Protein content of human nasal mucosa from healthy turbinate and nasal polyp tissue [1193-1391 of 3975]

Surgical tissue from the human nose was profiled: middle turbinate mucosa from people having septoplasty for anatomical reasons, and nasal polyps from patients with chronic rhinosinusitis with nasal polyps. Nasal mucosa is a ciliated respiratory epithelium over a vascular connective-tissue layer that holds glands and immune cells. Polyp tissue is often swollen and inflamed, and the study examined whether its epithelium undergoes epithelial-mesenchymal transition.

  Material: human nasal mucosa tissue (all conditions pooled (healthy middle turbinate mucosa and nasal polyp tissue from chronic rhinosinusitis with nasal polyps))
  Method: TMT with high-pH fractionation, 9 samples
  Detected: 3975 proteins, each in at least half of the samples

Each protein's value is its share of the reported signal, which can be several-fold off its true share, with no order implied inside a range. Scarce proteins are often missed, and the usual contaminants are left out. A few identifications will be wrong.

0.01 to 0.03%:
  ACADSB Short/branched chain specific acyl-CoA dehydrogenase, mitochondrial
  ACAT2 Acetyl-CoA acetyltransferase, cytosolic
  ACBD3 Golgi resident protein GCP60
  ACIN1 Apoptotic chromatin condensation inducer in the nucleus
  ACSL3 Fatty acid CoA ligase Acsl3
  ADD1 Alpha-adducin
  ADSS2 Adenylosuccinate synthetase isozyme 2
  AGO1 Protein argonaute-1
  AK1 Adenylate kinase isoenzyme 1
  AK4 Adenylate kinase 4, mitochondrial
  AKR1C3 Aldo-keto reductase family 1 member C3
  ALDH1A2 Retinal dehydrogenase 2
  ANP32A Acidic leucine-rich nuclear phosphoprotein 32 family member A
  APOC1 Apolipoprotein C-I
  APOL1 Apolipoprotein L1
  ARFGAP3 ADP-ribosylation factor GTPase-activating protein 3
  ARPC3 Actin-related protein 2/3 complex subunit 3
  ARPC4 Actin-related protein 2/3 complex subunit 4
  ARPC5 Actin-related protein 2/3 complex subunit 5
  ATL1 Atlastin-1
  ATP6V1E1 V-type proton ATPase subunit E 1
  C7 Complement component C7
  CACYBP Calcyclin-binding protein
  CASP1 Caspase-1
  CBR3 Carbonyl reductase [NADPH] 3
  CD46 Membrane cofactor protein
  CDC37 Hsp90 co-chaperone Cdc37
  CDC5L Cell division cycle 5-like protein
  CHDH Choline dehydrogenase, mitochondrial
  CHID1 Chitinase domain-containing protein 1
  CLCC1 Chloride channel CLIC-like protein 1
  CLTB Clathrin light chain B
  CMA1 Chymase
  CNN1 Calponin-1
  CNN3 Calponin-3
  COMT Catechol O-methyltransferase
  COPG2 Coatomer subunit gamma-2
  COPS2 COP9 signalosome complex subunit 2
  COX5B Cytochrome c oxidase subunit 5B, mitochondrial
  CPT2 Carnitine O-palmitoyltransferase 2, mitochondrial
  CRABP1 Cellular retinoic acid-binding protein 1
  CSRP2 Cysteine and glycine-rich protein 2
  DDX41 Probable ATP-dependent RNA helicase DDX41
  DEK Protein DEK
  DHRS1 Dehydrogenase/reductase SDR family member 1
  DIAPH1 Protein diaphanous homolog 1
  DKC1 H/ACA ribonucleoprotein complex subunit DKC1
  DMD Dystrophin
  DNAJB1 DnaJ homolog subfamily B member 1
  DNM2 Dynamin-2
  DOCK11 Dedicator of cytokinesis protein 11
  DOCK9 Dedicator of cytokinesis protein 9
  DSC2 Desmocollin-2
  EDF1 Endothelial differentiation-related factor 1
  EEF1E1 Eukaryotic translation elongation factor 1 epsilon-1
  EHD1 EH domain-containing protein 1
  EIF2S3 Eukaryotic translation initiation factor 2 subunit 3
  EIF3D Eukaryotic translation initiation factor 3 subunit D
  EIF3E Eukaryotic translation initiation factor 3 subunit E
  ELMO2 Engulfment and cell motility protein 2
  ELOB Elongin-B
  EMILIN2 EMILIN-2
  ENPEP Glutamyl aminopeptidase
  ERGIC1 Endoplasmic reticulum-Golgi intermediate compartment protein 1
  ERP44 Endoplasmic reticulum resident protein 44
  ETFA Electron transfer flavoprotein subunit alpha, mitochondrial
  ETFDH Electron transfer flavoprotein-ubiquinone oxidoreductase, mitochondrial
  EXOC1 Exocyst complex component 1
  FAM3D Protein FAM3D
  FARSA Phenylalanine--tRNA ligase alpha subunit
  FDPS Farnesyl pyrophosphate synthase
  FMNL1 Formin-like protein 1
  GAA Lysosomal alpha-glucosidase
  GALK1 Galactokinase
  GALNT2 Polypeptide N-acetylgalactosaminyltransferase 2
  GALNT7 N-acetylgalactosaminyltransferase 7
  GBP2 Guanylate-binding protein 2
  GFM1 Elongation factor G, mitochondrial
  GMPR2 GMP reductase 2
  GNAI2 Guanine nucleotide-binding protein G(i) subunit alpha-2
  GOT1 Aspartate aminotransferase, cytoplasmic
  GPS1 COP9 signalosome complex subunit 1
  GRHPR Glyoxylate reductase/hydroxypyruvate reductase
  GUCY1B1 Guanylate cyclase soluble subunit beta-1
  HBG1 Hemoglobin subunit gamma-1
  HDGFL2 Hepatoma-derived growth factor-related protein 2
  HLA-B HLA class I histocompatibility antigen, B alpha chain
  HMGN1 Non-histone chromosomal protein HMG-14
  HSD17B10 3-hydroxyacyl-CoA dehydrogenase type-2
  HSD17B12 Very-long-chain 3-oxoacyl-CoA reductase
  IGF2R Cation-independent mannose-6-phosphate receptor
  ITGA7 Integrin alpha-7
  ITIH3 Inter-alpha-trypsin inhibitor heavy chain H3
  ITPR3 Inositol 1,4,5-trisphosphate-gated calcium channel ITPR3
  KCNAB2 Voltage-gated potassium channel subunit beta-2
  KCTD12 BTB/POZ domain-containing protein KCTD12
  LAMB3 Laminin subunit beta-3
  LGALS3 Galectin-3
  LY75 Lymphocyte antigen 75
  MAN1A1 Mannosyl-oligosaccharide 1,2-alpha-mannosidase IA
  MAP1S Microtubule-associated protein 1S
  MAP2K2 Dual specificity mitogen-activated protein kinase kinase 2
  MARCKS Myristoylated alanine-rich C-kinase substrate
  MIF Macrophage migration inhibitory factor
  MMP14 Matrix metalloproteinase-14
  MMP2 72 kDa type IV collagenase
  MTAP S-methyl-5'-thioadenosine phosphorylase
  MTARC2 Mitochondrial amidoxime reducing component 2
  MYL4 Myosin light chain 4
  MYO18A Unconventional myosin-XVIIIa
  MYO1G Unconventional myosin-Ig
  NAGK N-acetyl-D-glucosamine kinase
  NAPG Gamma-soluble NSF attachment protein
  NARS1 Asparagine--tRNA ligase, cytoplasmic
  NDUFA7 NADH dehydrogenase [ubiquinone] 1 alpha subcomplex subunit 7
  NHLRC2 NHL repeat-containing protein 2
  NLRX1 NLR family member X1
  NPEPL1 Probable aminopeptidase NPEPL1
  NPLOC4 Nuclear protein localization protein 4 homolog
  NUDT16 U8 snoRNA-decapping enzyme
  NUDT21 Cleavage and polyadenylation specificity factor subunit 5
  OAS2 2'-5'-oligoadenylate synthase 2
  OAT Ornithine aminotransferase, mitochondrial
  PADI2 Protein-arginine deiminase type-2
  PAICS Bifunctional phosphoribosylaminoimidazole carboxylase/phosphoribosylaminoimidazole succinocarboxamide synthetase
  PCOLCE Procollagen C-endopeptidase enhancer 1
  PCYT2 Ethanolamine-phosphate cytidylyltransferase
  PDK3 [Pyruvate dehydrogenase (acetyl-transferring)] kinase isozyme 3, mitochondrial
  PDXDC1 Pyridoxal-dependent decarboxylase domain-containing protein 1
  PFKL ATP-dependent 6-phosphofructokinase, liver type
  PITPNB Phosphatidylinositol transfer protein beta isoform
  PLAT Tissue-type plasminogen activator
  PLD3 5'-3' exonuclease PLD3
  POGLUT3 Protein O-glucosyltransferase 3
  POLR2A DNA-directed RNA polymerase II subunit RPB1
  PPP1R21 Protein phosphatase 1 regulatory subunit 21
  PRMT5 Protein arginine N-methyltransferase 5
  PRPF19 Pre-mRNA-processing factor 19
  PSMA5 Proteasome subunit alpha type-5
  PSMC3 26S proteasome regulatory subunit 6A
  PSMD8 26S proteasome non-ATPase regulatory subunit 8
  PTGS1 Prostaglandin G/H synthase 1
  PTK2B Protein-tyrosine kinase 2-beta
  RAB10 Ras-related protein Rab-10
  RAB3D Ras-related protein Rab-3D
  RAC2 Ras-related C3 botulinum toxin substrate 2
  RBP1 Retinol-binding protein 1
  REEP5 Receptor expression-enhancing protein 5
  RHOA Transforming protein RhoA
  RNMT mRNA cap guanine-N(7) methyltransferase
  RP2 Protein XRP2
  RPL19 Large ribosomal subunit protein eL19
  RPL21 Large ribosomal subunit protein eL21
  RPL31 Large ribosomal subunit protein eL31
  RPL36AL Ribosomal protein eL42-like
  RPLP2 Large ribosomal subunit protein P2
  RPS12 Small ribosomal subunit protein eS12
  RPS14 Small ribosomal subunit protein uS11
  RPS15A Small ribosomal subunit protein uS8
  RPS25 Small ribosomal subunit protein eS25
  RPS8 Small ribosomal subunit protein eS8
  RRP12 RRP12-like protein
  S100A13 Protein S100-A13
  SAFB2 Scaffold attachment factor B2
  SARS2 Serine--tRNA ligase, mitochondrial
  SEC23IP SEC23-interacting protein
  SEC24C Protein transport protein Sec24C
  SEC63 Translocation protein SEC63 homolog
  SEPTIN4 Septin-4
  SERPINB6 Serpin B6
  SERPINB9 Serpin B9
  SGSM3 Small G protein signaling modulator 3
  SH3GLB1 Endophilin-B1
  SH3GLB2 Endophilin-B2
  SIN3A Paired amphipathic helix protein Sin3a
  SKIC8 Superkiller complex protein 8
  SMTN Smoothelin
  SNAP23 Synaptosomal-associated protein 23
  SRPRB Signal recognition particle receptor subunit beta
  SRRM2 Serine/arginine repetitive matrix protein 2
  STIM1 Stromal interaction molecule 1
  STK24 Serine/threonine-protein kinase 24
  SUMF2 Inactive C-alpha-formylglycine-generating enzyme 2
  TAP1 Antigen peptide transporter 1
  TAP2 Antigen peptide transporter 2
  TECR Very-long-chain enoyl-CoA reductase
  TMEM109 Voltage-gated monoatomic cation channel TMEM109
  TMX1 Thioredoxin-related transmembrane protein 1
  TPT1 Translationally-controlled tumor protein
  TUBA4A Tubulin alpha-4A chain
  TUBB6 Tubulin beta-6 chain
  UBE2N Ubiquitin-conjugating enzyme E2 N
  UGDH UDP-glucose 6-dehydrogenase
  UNC45A Protein unc-45 homolog A
  VPS29 Vacuolar protein sorting-associated protein 29
  VPS4B Vacuolar protein sorting-associated protein 4B
  YWHAQ 14-3-3 protein theta
  ZC3HAV1 Zinc finger CCCH-type antiviral protein 1
  ZMPSTE24 CAAX prenyl protease 1 homolog